Title: Small molecules identified in blood plasma of Arabian horses (Equus caballus)

Blood plasma was collected from Arabian horses with equine metabolic syndrome and from control horses matched for age, sex and farm where possible, then profiled by liquid chromatography–mass spectrometry. Equine metabolic syndrome is a condition of horses marked by obesity, high blood insulin and insulin resistance. Compounds were named by matching their fragment spectra to reference libraries, so the list holds only confidently matched molecules, not the full plasma metabolome.

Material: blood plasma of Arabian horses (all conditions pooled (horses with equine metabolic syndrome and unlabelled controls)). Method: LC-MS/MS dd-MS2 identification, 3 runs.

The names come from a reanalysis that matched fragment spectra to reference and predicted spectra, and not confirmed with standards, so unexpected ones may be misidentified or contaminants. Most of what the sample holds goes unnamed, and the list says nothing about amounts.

Molecule,Runs seen in
"5,6-Dihydrothymine",3/3
Anthranilic acid,3/3
beta-Ureidoisobutyric acid,3/3
CAR 2:0,3/3
Enterolactone,3/3
Kynurenine,3/3
Tyrosine,3/3
Glycocholic acid,2/3
Methionine sulfone,2/3

Two intermediates of thymine breakdown, 5,6-dihydrothymine and beta-ureidoisobutyric acid, appear together, as do kynurenine and anthranilic acid from the kynurenine pathway of tryptophan catabolism. Enterolactone is made by gut bacteria from plant lignans, which fits a forage-fed herbivore. Methionine sulfone can form when methionine oxidises during sample handling, so its presence may not reflect circulating levels. The run counts come from repeat analyses of a single pool of plasma from many horses, not from separate individuals.